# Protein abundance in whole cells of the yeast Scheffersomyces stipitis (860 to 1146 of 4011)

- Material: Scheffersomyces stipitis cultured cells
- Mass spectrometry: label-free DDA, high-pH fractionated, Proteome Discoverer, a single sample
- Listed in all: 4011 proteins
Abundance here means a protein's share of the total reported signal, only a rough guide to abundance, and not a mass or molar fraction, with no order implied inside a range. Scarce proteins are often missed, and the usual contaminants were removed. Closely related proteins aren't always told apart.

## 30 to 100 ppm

| symbol | protein id | description |
| --- | --- | --- |
| AAD3 | A3LU21 | Aryl-alcohol dehydrogenases |
| AAH1 | A3LTQ1 | Adenine deaminase |
| AGE1 | A3LXL5 | GTPase activating protein |
| AKR5 | A3LWP0 | Aldo/keto reductase |
| ALD2 | A3M013 | Mitochondrial aldehyde dehydrogenase |
| ALG14 | A3LW92 | UDP-N-acetylglucosamine transferase subunit ALG14 |
| AMO2 | A3LVY5 | Amine oxidase |
| ARO7 | A3LWZ3 | Chorismate mutase |
| ARP9 | A3LP52 | Actin-like protein ARP9 (Chromatin structure remodeling complex protein ARP9) (SWI/SNF complex component ARP9) |
| ATP12 | A3LR77 | F1-ATP synthase assembly protein |
| BNA5 | A3LQD7 | Kynureninase |
| BRX1 | A3GHZ3 | RNA-binding protein required for biogenesis of the ribosomal 60S subunit |
| CAF20 | A3LQ93 | Cap-associated protein CAF20 |
| CBP3 | A3LT84 | Protein required for assembly of ubiquinol cytochrome-c reductase complex (Cytochrome bc1 complex) |
| CDC53 | A3LP00 | Ubiquitin ligase (Cullin) of SCF involved in cell cycle control |
| CDC73 | A3LX30 | Accessory factor associated with RNA polymerase II |
| CFT1 | A3GGN7 | Pre-mRNA 3'-end processing factor CF II mRNA cleavage and polyadenylation factor II complex, subunit CFT1 (CPSF subunit) RNA processing and modification |
| CHS3 | A3GHU2 | Chitin-UDP acetyl-glucosaminyl transferase 3 |
| CHT2 | A3LWT6 | Chitinase 2 |
| CIC1 | A3LUV5 | Protease substrate recruitment factor |
| CKA1 | A3GID5 | Alpha subunit of casein kinase II |
| CKA2 | A3GG63 | Casein kinase II, alpha subunit Cell cycle control, cell division, chromosome partitioning |
| CSE1 | A3LWX0 | CAS specific exportin for Srp1p required for accurate mitotic chromosome segregation |
| CUE5 | A3GFZ4 | Potential CUE domain protein (Found in proteins involved in binding ubiquitin-conjugating enzymes and those in the IL1 signal transduction pathway) |
| DIC1 | A3LXQ4 | Mitochondrial dicarboxylate transport protein |
| DIM1 | A3GI57 | rRNA adenine N(6)-methyltransferase |
| DLD1 | A3GI83 | Mitochondrial enzyme D-lactate ferricytochrome c oxidoreductase |
| DPH5 | A3LVJ1 | Diphthamide biosynthesis methyltransferase |
| DRS1 | A3LSN3 | ATP-dependent RNA helicase DRS1 |
| DRS2 | A3LZJ0 | Phospholipid-transporting ATPase |
| DUS3 | A3LUK5 | tRNA-dihydrouridine(47) synthase [NAD(P)(+)] |
| ECM16 | A3LMW4 | Part of small (Ribosomal) subunit (SSU) processosome (Contains U3 snoRNA) ExtraCellular Mutant DEAH-box protein involved in ribosome synthesis |
| EFM5 | A3LS99 | Protein-lysine N-methyltransferase EFM5 |
| EHT1 | A3LXL2 | Alcohol acyl transferase |
| eIF2B | A3M0A6 | Translation initiation factor eIF2B subunit |
| ELP1 | A3GF58 | Elongator complex protein 1 |
| END3 | A3M008 | Actin cytoskeleton-regulatory complex protein END3 |
| ERG12 | A3LQ81 | Mevalonate kinase |
| ERG26 | A3LS95 | Sterol-4-alpha-carboxylate 3-dehydrogenase, decarboxylating |
| FES1 | A3LUY1 | Hsp70 nucleotide exchange factor FES1 |
| FMO4 | A3GF87 | Putative flavin-containing monooxygenase |
| FUR1 | A3LVF9 | Uracil phosphoribosyltransferase |
| FYV4 | A3GFF4 | Small ribosomal subunit protein mS41 |
| GAL10 | A3LR63 | UDP glucose-4-epimerase |
| GCD7 | A3LUJ0 | Translation initiation factor eIF2b |
| GCN20 | A3GFD8 | ATP-binding cassette (ABC) family, regulator of translational elongation |
| GCY3 | A3LRU9 | Aldo/keto reductase |
| GEA2 | A3M001 | GDP/GTP exchange factor for ARF |
| GLG2 | A3LQ29 | Glycogenin glucosyltransferase |
| GLO1 | A3GFD6 | Lactoylglutathione lyase |
| GPD2 | A3LU81 | Glycerol-3-phosphate dehydrogenase |
| GPM2 | A3LVV4 | Phosphoglycerate mutase |
| GPP1 | A3LNG4 | DL-glycerol-3-phosphatase |
| GRE2 | A3LTD2 | NADPH-dependent methylglyoxal reductase GRE2 |
| GSC2 | A3GH41 | 1,3-beta-glucan synthase component |
| GSF2 | A3GFB8 | Protein involved in glucose repression |
| GSH1 | A3LWV8 | Glutamate--cysteine ligase |
| HAS1 | A3LNR6 | ATP-dependent RNA helicase HAS1 |
| HEM12 | A3LW87 | Uroporphyrinogen decarboxylase |
| HEM13 | A3LZU4 | Oxygen-repressed protein |
| HPT1 | A3LND1 | Hypoxanthine guanine phosphoribosyltransferase |
| HSP78 | A3LN85 | Heat shock protein 78, mitochondrial HSP78 |
| HYU1.1 | A3LNC3 | 5-oxoprolinase |
| IDP2 | A3LR11 | Isocitrate dehydrogenase |
| IRC22 | A3LU17 | Increased recombination centers protein 22 |
| KAP95 | A3LR72 | Karyopherin-beta |
| KPR4 | A3GG91 | Ribose-phosphate pyrophosphokinase |
| LCB1 | A3LYW1 | Serine palmitoyltransferase component |
| LEO1 | A3M0P1 | Member of the RNA polymerase II-associated Paf1 complex |
| LKA4 | A3LRX6 | Leucine aminopeptidase 2-1 |
| LSM4 | A3LPF4 | U6 snRNA-associated Sm-like protein LSm4 |
| MAL4 | A3LXA3 | Maltose permease |
| MAM33 | A3LPH0 | Mitochondrial acidic matrix protein |
| MCM2 | A3M0C1 | DNA helicase |
| MCM5 | A3LW17 | DNA helicase |
| MCM6 | A3LR24 | DNA helicase |
| MDH98 | A3GF73 | Alpha-ketoisocaproate reductase or hydroxyisocaproate dehydrogenase |
| MDM38 | A3GFI8 | Mitochondrial Distribution and Morphology |
| MET1 | A3LUM7 | Methionine metabolism |
| MET22 | A3LUV9 | 3'(2')5'-bisphosphate nucleotidase |
| MEX67 | A3M0A0 | Nuclear mRNA export, poly(A)+RNA binding protein |
| MMD1 | A3GFL1 | Maintenance of mitochondrial DNA |
| MMS2 | A3GI69 | Ubiquitin-conjugating enzyme variant MMS2 (UEV MMS2) |
| MNN23 | A3GH57 | Golgi alpha-1,2-mannosyltransferase |
| MOT1 | A3LUA0 | Transcriptional accessory protein involved in TBP (TATA-binding protein) regulation helicase MOT1 |
| MRI1 | A3LN21 | Methylthioribose-1-phosphate isomerase |
| MRP10 | A3GG65 | Ribosomal protein L15/L10-like protein |
| MRP12 | A3GFR4 | Uncharacterized protein |
| MRP19 | A3LNL6 | Mitochondrial/chloroplast ribosomal protein L11 |
| MTR4 | A3LY83 | Dead-box family helicase required for mRNA export from nucleus |
| MUP1.1 | A3GHP8 | High affinity methionine permease |
| MYO1 | A3LYL7 | Myosin-1 |
| NAN1 | A3GGI7 | Nucleolar protin NAN1 (U3 small nucleolar RNA-associated protein 17) (U3 snoRNA-associated protein 17) |
| NDT80 | A3LMZ7 | Meiosis-specific protein |
| NOG2 | A3LRJ9 | Nucleolar GTP-binding protein 2 |
| NOP14 | A3LZS2 | Probable nucleolar complex protein 14 |
| NOP16 | A3LU29 | Nucleolar protein 16 |
| NUO21.2 | A3LX96 | NADH-ubiquinone oxidoreductase 21 kDa subunit, mitochondrial (Complex I-21KD) (CI-21KD) |
| NUP145 | A3GF65 | Nucleoporin NUP145 (Nuclear pore protein NUP145) |
| NUP170 | A3GFV1 | Nuclear pore complex subunit |
| OST1 | A3LNY4 | Dolichyl-diphosphooligosaccharide--protein glycosyltransferase subunit 1 |
| P61626ups | P61626ups | Lysozyme C (Chain 19-148) |
| PBP1 | A3LNE7 | Poly(A)-binding protein binding protein |
| PDX3 | A3M053 | Pyridoxine (Pyridoxiamine) phosphate oxidase |
| PEX14 | A3M020 | Peroxisomal membrane protein PER10 (Peroxin-14) |
| PEX19 | A3LZ32 | 40 kDa farnesylated protein associated with peroxisomes |
| PHO85 | A3LXB7 | Negative regulator of the PHO system (Serine/threonine-protein kinase PHO85) (CaPHO85) |
| PICST_10596 | A3LSX5 | ATPase domain-containing protein |
| PICST_29166 | A3GHZ9 | CBS domain-containing protein |
| PICST_29844 | A3LP71 | Autophagy-related protein |
| PICST_29989 | A3LPL6 | Altered inheritance of mitochondria protein 21 |
| PICST_30390 | A3LQN8 | Non-ATPase unit of 26S proteasome complex |
| PICST_30591 | A3LR78 | Prefoldin subunit 1, component of a chaperone |
| PICST_30667 | A3LRF2 | Uncharacterized protein |
| PICST_30847 | A3LRX4 | BAG domain-containing protein |
| PICST_30874 | A3LS02 | Nucleoporin |
| PICST_30952 | A3LS78 | Mitochondrial ribosomal protein of the large subunit |
| PICST_31039 | A3LSF9 | SYO1-like TPR repeats domain-containing protein |
| PICST_31221 | A3LSZ1 | CCA tRNA nucleotidyltransferase, mitochondrial |
| PICST_31552 | A3LTW0 | PAPA-1 domain-containing protein |
| PICST_32112 | A3LVG1 | Uncharacterized protein |
| PICST_32454 | A3LWF5 | Large ribosomal subunit protein uL4m |
| PICST_33547 | A3LZH6 | Ribosomal protein |
| PICST_33562 | A3LZJ1 | Translation initiation factor eIF2B subunit delta |
| PICST_34985 | A3LNY1 | Branched-chain-amino-acid aminotransferase |
| PICST_35459 | A3LRA5 | LicD/FKTN/FKRP nucleotidyltransferase domain-containing protein |
| PICST_36051 | A3LUA1 | DUF1014-domain-containing protein |
| PICST_36574 | A3LX10 | Ribosomal protein L19 |
| PICST_36650 | A3LXC6 | 30S ribosomal protein S18 |
| PICST_36810 | A3LY85 | Carboxypeptidase |
| PICST_37810 | A3GH22 | S4 RNA-binding domain-containing protein |
| PICST_40066 | A3GH86 | Translocation protein SEC66 |
| PICST_40072 | A3GH74 | PH domain-containing protein |
| PICST_40872 | A3LN34 | Membrane protein PTM1 |
| PICST_41155 | A3LN16 | Choline transport protein |
| PICST_42277 | A3LQH1 | YCII-related domain-containing protein |
| PICST_42420 | A3LNR3 | OBG-type G domain-containing protein |
| PICST_42885 | A3LQV5 | Protein DOM34 homolog |
| PICST_43400 | A3LRT0 | Hydrolase_4 domain-containing protein |
| PICST_44075 | A3LRL1 | Aminotran_5 domain-containing protein |
| PICST_45787 | A3LSV5 | Uncharacterized protein |
| PICST_45823 | A3LTH2 | Hsp90 chaperone protein kinase-targeting subunit |
| PICST_46601 | A3LW69 | TRUD domain-containing protein |
| PICST_46961 | A3LVD0 | MPN domain-containing protein |
| PICST_47586 | A3LXT7 | DNA-binding TFAR19-related protein |
| PICST_48982 | A3LY65 | zf-Tim10_DDP domain-containing protein |
| PICST_51523 | A3GFE1 | MICOS complex subunit MIC19 |
| PICST_52146 | A3GH23 | Large ribosomal subunit protein uL6 alpha-beta domain-containing protein |
| PICST_52438 | A3GGQ1 | Uncharacterized protein |
| PICST_52783 | A3GGW9 | YL1_C domain-containing protein |
| PICST_53115 | A3GI12 | Protein BCP1 |
| PICST_53535 | A3GHY0 | VPS10 domain-containing protein |
| PICST_55828 | A3LNH9 | Ribosomal_L2_C domain-containing protein |
| PICST_56149 | A3LPZ3 | Required for complex glycosylation |
| PICST_57286 | A3LRC5 | Transcription elongation factor S-IIMeiotic DNA recombination factor (STP-alpha) |
| PICST_59246 | A3LT07 | SH3 domain-containing protein |
| PICST_59500 | A3LU70 | Kinetochore-associated protein MTW1 |
| PICST_61268 | A3LXX7 | Actin-related protein 2/3 complex subunit 5 |
| PICST_62156 | A3LXP1 | K Homology domain-containing protein |
| PICST_63360 | A3LZC9 | TruB_N domain-containing protein |
| PICST_63552 | A3LZ05 | Signal recognition particle receptor subunit beta |
| PICST_63916 | A3M0B0 | Ribosomal recycling factor |
| PICST_64082 | A3M0G9 | Vesicular-fusion protein SEC17 |
| PICST_64096 | A3M0H3 | GrpE protein homolog, mitochondrial |
| PICST_64726 | A3LZR4 | Rho GDP-dissociation inhibitor |
| PICST_65016 | A3GHP3 | EH domain protein |
| PICST_65385 | A3LR71 | Septin-type G domain-containing protein |
| PICST_67584 | A3LTR3 | Gtp-binding protein of the rab family |
| PICST_67685 | A3LUE9 | Nucleolar exit protein |
| PICST_67758 | A3LUW8 | Glutaredoxin domain-containing protein |
| PICST_68475 | A3M038 | Outer spore wall assembly protein SHE10 |
| PICST_70308 | A3LNB7 | PLCXc domain-containing protein |
| PICST_71285 | A3LRK3 | UBIQUITIN_CONJUGAT_2 domain-containing protein |
| PICST_71553 | A3LSZ4 | Midasin |
| PICST_71904 | A3LTL1 | Uncharacterized protein |
| PICST_73005 | A3LXH8 | Uncharacterized protein |
| PICST_73691 | A3LYM3 | HotDog ACOT-type domain-containing protein |
| PICST_75094 | A3GGE6 | Clathrin light chain |
| PICST_75347 | A3GHP7 | L51_S25_CI-B8 domain-containing protein |
| PICST_76263 | A3LNK1 | Ser/thr protein kinase |
| PICST_76526 | A3LQK8 | Multicopy suppressor of clathrin deficiency |
| PICST_76616 | A3LQD4 | Large ribosomal subunit protein mL40 |
| PICST_77822 | A3LUC4 | Thiamin biosynthetic bifunctional enzyme |
| PICST_79943 | A3M054 | Mitochondrial ribosomal large subunit protein |
| PICST_80614 | A3GGP2 | U3 small nucleolar RNA-associated protein 22 |
| PICST_81837 | A3LQE8 | HIG1 domain-containing protein |
| PICST_82620 | A3LRA6 | LicD/FKTN/FKRP nucleotidyltransferase domain-containing protein |
| PICST_82631 | A3LQZ4 | Nup54 domain-containing protein |
| PICST_82880 | A3LQX8 | AP-1 complex subunit gamma |
| PICST_82993 | A3LS66 | MICOS complex subunit MIC10 |
| PICST_83586 | A3LUF6 | Bms1-type G domain-containing protein |
| PICST_83803 | A3LW82 | Methylenetetrahydrofolate reductase |
| PICST_83827 | A3LVQ0 | WD_REPEATS_REGION domain-containing protein |
| PICST_83955 | A3LVJ5 | Metallo-beta-lactamase domain-containing protein |
| PICST_84868 | A3LYC0 | RIBOSOMAL_L9 domain-containing protein |
| PICST_84962 | A3LY19 | Ribonuclease H |
| PICST_85406 | A3LYT2 | Uncharacterized protein |
| PICST_85588 | A3M0K6 | Aminotran_5 domain-containing protein |
| PICST_85643 | A3M0I2 | PPM-type phosphatase domain-containing protein |
| PICST_85825 | A3GGU4 | RRM domain-containing protein |
| PICST_86231 | A3GGJ5 | Lipoyl synthase, mitochondrial |
| PICST_86463 | A3GFG2 | Uncharacterized protein |
| PICST_87049 | A3LNP5 | PhoD-like phosphatase domain-containing protein |
| PICST_87266 | A3LNU8 | Glyco_hydro_63 domain-containing protein |
| PICST_87949 | A3LPJ7 | SAC domain-containing protein |
| PICST_87980 | A3LMS3 | PMSR domain-containing protein |
| PICST_89296 | A3LUG2 | Ribosomal_L30 domain-containing protein |
| PICST_89472 | A3LWK9 | Large ribosomal subunit protein uL14m |
| PICST_90638 | A3LYG1 | Uncharacterized protein |
| PLR1 | A3LTP4 | Pyridoxine 4-dehydrogenase |
| PMR1 | A3M0L3 | Calcium-transporting ATPase |
| POB3 | A3LUL0 | FACT complex subunit POB3 |
| POX1 | A3GH98 | Acyl-coenzyme A oxidase |
| PPX1 | A3LW30 | Exopolyphosphatase (ExopolyPase) (Metaphosphatase) |
| PRE4 | A3LVA8 | Proteasome subunit beta |
| PRO2 | A3GIC7 | Glutamate 5-kinase (Gamma-glutamyl kinase) (GK) |
| PRO3 | A3LST6 | Pyrroline-5-carboxylate reductase |
| PRP43 | A3LP11 | RNA helicase involved in spliceosome disassembly |
| PRS2 | A3LZG8 | Ribose-phosphate pyrophosphokinase |
| PSP1 | A3LND7 | Phosphoserine phosphatase activity |
| PUT2 | A3LNR1 | Multifunctional fusion protein |
| PWP1 | A3GGB8 | Periodic tryptophan protein 1 |
| PXP18 | A3LP20 | Oleate-induced peroxisomal protein POX18 (Lipid-transfer protein) (PXP-18) |
| QCR10 | A3GFR2 | Subunit of the ubiqunol-cytochrome c oxidoreductase complex |
| QNS1 | A3LN60 | Glutamine-dependent NAD(+) synthetase |
| RAC1 | A3LNM5 | RHO small monomeric GTPase signal transduction |
| RCF2 | A3LWJ5 | Replication factor C, subunit RFC4 |
| RCF5 | A3LMS2 | DNA replicationn factor C |
| RET3 | A3M0E2 | Coatomer subunit zeta |
| RFC4 | A3GID9 | DNA replication factor C |
| RHO3 | A3LSZ8 | GTP-binding protein of the rho family |
| RIB3 | A3GHZ0 | 3,4-dihydroxy-2-butanone 4-phosphate synthase |
| RKS1 | A3GGG5 | Possible ribitol kinase or glycerol kinase |
| RMD9 | A3LQ52 | RNA-binding protein RMD9, mitochondrial |
| ROK1 | A3GHW9 | ATP-dependent RNA helicase ROK1 |
| RPB3 | A3GF98 | 45 kDa subunit of RNA polymerase II |
| RPC40 | A3GGP5 | RNA polymerase III (C) subunit |
| RPF2 | A3GG37 | Ribosome biogenesis protein RPF2 |
| RPN11 | A3LWP3 | Multicatalytic endopeptidase |
| RPS43 | A3LV72 | DNA-dependent RNA polymerase I subunit A43 |
| RPT4 | A3M0A5 | 26S protease subunit RPT4 (26S protease subunit SUG2) (Proteasomal cap subunit) |
| RRP12 | A3LWG2 | Pre-rRNA processing protein |
| RSA2 | A3GI66 | Ribosome assembly protein |
| RSC9 | A3GFU1 | Chromatin remodeling protein |
| RSM10 | A3GEX3 | Mitochondrial ribosomal protein S10 |
| SCJ1 | A3LV16 | DnaJ homolog in endoplasmic reticulum |
| SCT1 | A3LP54 | Glycerol-3-phosphate O-acyltransferase (GPT1) |
| SDH4 | A3LXI3 | Succinate dehydrogenase [ubiquinone] cytochrome b small subunit |
| SEC16 | A3LZ57 | COPII coat assembly protein SEC16 |
| SEC18 | A3GI18 | Cytoplasmic protein involved in protein transport between ER and Golgi ATPase |
| SEC7 | A3GHG4 | Guanine nucleotide exchange protein for ADP-robosylation factor |
| SLA1 | A3LRN7 | SH3 domain protein involved in assembly of cortical actin cytoskeleton |
| SLY1 | A3GEZ0 | Vesicle trafficking protein Sly1 (Sec1 family) |
| SMI1 | A3LWV9 | Protein involved in (1,3)-beta-glucan synthesis |
| SMX1 | A3LND4 | Importin-beta like protein |
| SOD1 | A3LTJ0 | Superoxide dismutase |
| SOD4.2 | A3GH92 | Mn-superoxide dismutase |
| SOL1 | A3LW67 | 6-phosphogluconolactonase-like protein |
| SOU2 | A3GF05 | Peroxisomal 2,4-dienoyl-CoA reductase and sorbitol utilization protein |
| SQT1 | A3LQN5 | Protein involved in a late step of 60S ribosomal subunit assembly or modification contains multiple WD repeats interacts with Qsr1p |
| SRP40.1 | A3LQY9 | Nonribosomal protein of the nucleolus and coiled bodies |
| SSD1 | A3LNR8 | Exosomal 3'-5' exoribonuclease complex, subunit Rrp44/Dis3 |
| SSN6 | A3GHN1 | Glucose repression mediator protein |
| STR3 | A3LMX1 | Cystathionine beta-lyase |
| STT4 | A3LYX2 | Phosphatidylinositol-4-kinase involved in protein kinase C pathway |
| SWI3 | A3LU89 | General RNA polymerase II transcription factor |
| TMP1 | A3GG41 | Thymidylate synthase |
| TOP1 | A3LUX2 | DNA topoisomerase I |
| TRA12 | A3LV05 | Histone acetyltransferase SAGA, TRRAP/TRA1 component, PI-3 kinase superfamily TRA1 |
| TRM3 | A3LXR8 | tRNA (guanine(26)-N(2))-dimethyltransferase |
| TRM5 | A3LTN2 | tRNA (guanine(37)-N1)-methyltransferase |
| TRM8 | A3LS77 | tRNA (guanine-N(7)-)-methyltransferase |
| TRX2 | A3GFI9 | Thioredoxin |
| TWF1 | A3LVZ4 | TWF1 is comprised almost entirely of two tandem repeats, each having sequence homology with cofilin |
| UTP20 | A3LZY4 | U3 snoRNP protein |
| VAC8 | A3GF68 | Vacuole memebrane protein required for vacuole inheritance |
| VCP1 | A3LVD6 | AAA ATPase |
| VMA13 | A3M036 | V-type proton ATPase subunit H |
| VRG4 | A3LWX1 | GDP-mannose transporter |
| VTC2 | A3M0E1 | Phosphate metabolism transcription protein |
| VTC4 | A3LTK8 | Polyphosphate synthetase Protein |
| XYC1 | A3LYS2 | Uncharacterized protein |
| YCK2 | A3LPX9 | Casein kinase I |
| YDF1 | A3GGB1 | Serine dehydrogenase |
| YIM4 | A3GGB2 | NADP(+)-dependent dehydrogenase acts on serine, L-allo-threonine, and other 3-hydroxy acids |
| YME1 | A3GFA4 | Mitochondrial protein of the CDC48/PAS1/SEC18 family of ATPases |
| YTM1 | A3LQ86 | Ribosome biogenesis protein YTM1 |